# Profilin LP04 (Os06g0152100) in Oryza sativa [Q5VMJ3]

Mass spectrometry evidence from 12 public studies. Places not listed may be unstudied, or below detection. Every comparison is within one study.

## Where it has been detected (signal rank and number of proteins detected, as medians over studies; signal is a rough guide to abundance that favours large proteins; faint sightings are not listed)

  seed	rank 260 of 6000 (1 study)
  shoot	rank 280 of 4300 (1 study)
  shoot (Oryza sativa with Rhizoctonia solani)	rank 280 of 4300 (1 study)
  seedling	rank 310 of 4200 (1 study)
  leaf	rank 290 of 2900 (7 studies, 170 to 1300)
  leaf (Oryza sativa with Magnaporthe oryzae)	rank 270 of 2300 (1 study)
  leaf (Oryza sativa with Schizotetranychus oryzae)	rank 210 of 510 (1 study)
  cultured cells	rank 960 of 1900 (1 study)
  anther	rank 980 of 2000 (1 study)

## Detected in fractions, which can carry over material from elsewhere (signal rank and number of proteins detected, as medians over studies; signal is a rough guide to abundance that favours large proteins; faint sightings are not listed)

  mature grain, starch granules	rank 140 of 1200 (1 study)
  shoot, extracellular vesicles	rank 870 of 3900 (1 study)
  shoot, extracellular vesicles (Oryza sativa with Rhizoctonia solani)	rank 810 of 3300 (1 study)